Title: GSY2-interacting protein PIG2 (PIG2), Saccharomyces cerevisiae

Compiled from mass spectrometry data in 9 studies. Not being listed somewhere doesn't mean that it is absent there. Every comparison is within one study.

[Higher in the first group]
- 2 h glycerol at 37°C vs glucose, wild type — Saccharomyces cerevisiae BY4741 cells — 1.8× (n=4)

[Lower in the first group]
- 2 h recovery vs YPE growth, wild type — Saccharomyces cerevisiae cells — 2× (n=3)
- pho81 deletion vs wild type, both under phosphate starvation — Saccharomyces cerevisiae W303-derived yeast cells — 2.7× (n=3)
- atg13 pho81 double deletion vs wild type, both under phosphate starvation — Saccharomyces cerevisiae W303-derived yeast cells — 2.4× (n=3)
- atg13 deletion vs wild type, both under nitrogen starvation — Saccharomyces cerevisiae W303-derived yeast cells — 2.8× (n=3)
- atg13 pho81 double deletion vs wild type, both under nitrogen starvation — Saccharomyces cerevisiae W303-derived yeast cells — 3.7× (n=3)
- oleate vs glucose as carbon source — whole cells of Saccharomyces cerevisiae strain BY4741 — 2.2× (n=4)

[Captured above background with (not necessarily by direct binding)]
- Tpk1-TurboID pull-down vs wild type without TurboID — streptavidin pull-downs from Saccharomyces cerevisiae cells — 3.5× (n=2)
- Tpk2-TurboID pull-down vs wild type without TurboID — streptavidin pull-downs from Saccharomyces cerevisiae cells — 7.4× (n=2)

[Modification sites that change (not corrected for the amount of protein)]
- S162 phosphorylation (P40187): 8 days of starvation vs exponential growth, both untreated — Saccharomyces cerevisiae cells grown in SD medium — 8.2× higher (n=3)
- S162 phosphorylation (P40187): starvation vs exponential growth — Saccharomyces cerevisiae BY4741 cells — 7.4× higher (n=2)
- S196 phosphorylation (P40187): starvation vs exponential growth — Saccharomyces cerevisiae BY4741 cells — 5.5× higher (n=2)
- S296 phosphorylation (P40187): rapamycin for 1 h vs untreated, in npr1 deletion cells — Saccharomyces cerevisiae cells grown in synthetic dextrose complete medium — 2.1× higher (n=3)
- S296 phosphorylation (P40187): 8 days of starvation vs exponential growth, both untreated — Saccharomyces cerevisiae cells grown in SD medium — quantified only in day 8 untreated (n=3)
- S296 phosphorylation (P40187): heat shock vs exponential growth, both untreated — Saccharomyces cerevisiae cells grown in SD medium — quantified only in heat shock untreated (n=3)
- S296 phosphorylation (P40187): starvation vs exponential growth — Saccharomyces cerevisiae BY4741 cells — 3.8× higher (n=2)
- S304 phosphorylation (P40187): rapamycin for 1 h vs untreated, in npr1 deletion cells — Saccharomyces cerevisiae cells grown in synthetic dextrose complete medium — 2× higher (n=3)
- S304 phosphorylation (P40187): starvation vs exponential growth — Saccharomyces cerevisiae BY4741 cells — 3.4× higher (n=2)
- S347 phosphorylation (P40187): nitrogen starvation vs exponential growth, wild type — Saccharomyces cerevisiae wild-type cells grown in synthetic dextrose complete medium — 1.7× lower (n=6)
- S52 phosphorylation (P40187): nitrogen starvation vs exponential growth, wild type — Saccharomyces cerevisiae wild-type cells grown in synthetic dextrose complete medium — 2.4× higher (n=6)
- S52 phosphorylation (P40187): starvation vs exponential growth — Saccharomyces cerevisiae BY4741 cells — 11× higher (n=2)
- T166 phosphorylation (P40187): 8 days of starvation vs exponential growth, both untreated — Saccharomyces cerevisiae cells grown in SD medium — quantified only in day 8 untreated (n=3)